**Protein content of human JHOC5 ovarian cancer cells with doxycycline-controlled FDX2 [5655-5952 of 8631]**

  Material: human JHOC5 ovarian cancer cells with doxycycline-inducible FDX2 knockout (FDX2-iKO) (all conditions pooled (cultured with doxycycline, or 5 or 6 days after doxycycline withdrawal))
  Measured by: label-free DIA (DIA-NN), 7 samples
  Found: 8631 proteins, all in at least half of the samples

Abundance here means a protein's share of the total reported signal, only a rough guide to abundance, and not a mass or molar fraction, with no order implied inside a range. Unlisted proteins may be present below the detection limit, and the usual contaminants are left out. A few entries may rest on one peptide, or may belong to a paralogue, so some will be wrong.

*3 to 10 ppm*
  ABHD6
  ABLIM1
  ACSF3
  ACSM3
  ACTR8
  ADGRG6
  AFAP1L1
  AGAP3
  AKR1C3
  AMOTL1
  ANKS1A
  ARHGEF11
  ARHGEF28
  ARIH2
  ARMC9
  ARRB2
  ATG2A
  ATXN1L
  BID
  BLTP3A
  BRD3
  BRD7
  BRK1
  BTN3A3
  C11orf54
  C1orf52
  C4A/C4B
  C5orf24
  C6orf89
  C9orf78
  CACHD1
  CBX6
  CCDC61
  CCDC88A
  CCNL1
  CCS
  CDC42EP2
  CDK11A
  CDK16
  CEP20
  CEP41
  CEP57
  CEP97
  CETN3
  CHCHD1
  COBLL1
  COL3A1
  COX16
  COX7C
  CPEB4
  CRTC2
  CSNK1G1
  CTIF
  CWC25
  CWF19L2
  CYSTM1
  DAGLB
  DCAF4
  DCP1B
  DENND6A
  DIP2A
  DIPK1A
  DNAAF10
  DNAJC17
  DNAJC25
  DOCK1
  DONSON
  DROSHA
  E2F6
  EAPP
  EFNB2
  EIF4EBP2
  ELOVL2
  ENTPD7
  EPB41L4B
  EPN2
  ERCC2
  ESCO2
  ETNK1
  FAM111A
  FAM111B
  FAM120B
  FAM210B
  FAM234A
  FAM241B
  FANCA
  FARP2
  FBXL15
  FBXO28
  FBXW2
  FEM1B
  FGD1
  FHIP1B
  FHIP2B
  FIG4
  FMC1
  FRMD8
  FRRS1
  FUCA2
  FZD7
  GALT
  GATC
  GID4
  GLDC
  GLIPR1
  GOLPH3L
  GORASP2
  GPALPP1
  GPAT4
  GPATCH8
  GTF2H3
  GUSB
  HAS3
  HAUS1
  HAUS2
  HAUS7
  HCFC2
  HEATR6
  HECW2
  HELB
  HELZ2
  ID1
  IDS
  IFIH1
  IFT172
  IFT27
  INTS8
  KAT5
  KAT8
  KDM4A
  KDM5A
  KDM5B
  KIF3A
  KIF7
  KIFAP3
  KIFC3
  KPNA1
  LAT
  LATS1
  LIPT2
  LNX2
  LPIN2
  MAMDC2
  MARCHF6
  MARS2
  MCM10
  MCRS1
  METAP1D
  MGA
  MOB2
  MOCS3
  MORF4L1
  MT-CYB
  MTFMT
  MTIF3
  MUS81
  NCAPG2
  NCR3LG1
  NDUFAF5
  NEGR1
  NFAT5
  NFIL3
  NR3C1
  NSD3
  NUBPL
  NUDT1
  NXT2
  ORC1
  OSGEPL1
  OTUD5
  P3H2
  PACC1
  PACSIN3
  PADI2
  PANK3
  PDK2
  PEDS1
  PEX5
  PHF1
  PHF20L1
  PIK3CA
  PIP5K1C
  PITPNM2
  PLCG2
  PLEK2
  PLEKHA1
  PLEKHM1
  PLPP3
  PLSCR4
  PNPLA4
  POLG
  POLR2M
  POLR3D
  POMT1
  POP5
  PPM1H
  PPTC7
  PRAG1
  PROSER1
  PSMB10
  PTAR1
  PTGR3
  PXMP2
  PYGO2
  RAB17
  RABEPK
  RABGAP1L
  RALGAPA2
  RASA2
  RASSF7
  RBIS
  RBKS
  RBM41
  RBM45
  RECQL4
  RGS17
  RHOD
  RICTOR
  RIPK4
  RNF25
  RNPC3
  RPL22L1
  RPLP1
  RRN3
  SBF2
  SDC2
  SEL1L3
  SELENOS
  SENP1
  SF3B5
  SH3PXD2B
  SIAH1
  SIPA1L1
  SIRT2
  SLC16A7
  SLC25A19
  SLC25A32
  SLC30A6
  SLC35B3
  SMAD4
  SNX15
  SNX16
  SORL1
  SPIN2A/SPIN2B
  SRF
  SSH3
  STK32C
  STK38L
  STX10
  SUPT3H
  SUPT7L
  SUV39H1
  SYTL2
  TAB3
  TAF1C
  TANC2
  TENT4B
  TFPI2
  TGS1
  THAP11
  THEM4
  TLE5
  TLK2
  TMED8
  TRAF7
  TRIM55
  TRIM8
  TRMT2B
  TSC22D2
  TSEN2
  TTF2
  TXNRD3
  UBN1
  UBR2
  ULBP2
  URI1
  USP30
  VEZF1
  VPS41
  WDR7
  WNK1
  XYLT2
  ZBED1
  ZBTB9
  ZCCHC17
  ZDHHC12
  ZFAND6
  ZFX
  ZMAT2
  ZMIZ2
  ZMYND8
  ZNF106
  ZNF277
  ZNF687
  ZNG1B
  ZNHIT2
  ZSCAN29
  ZSWIM8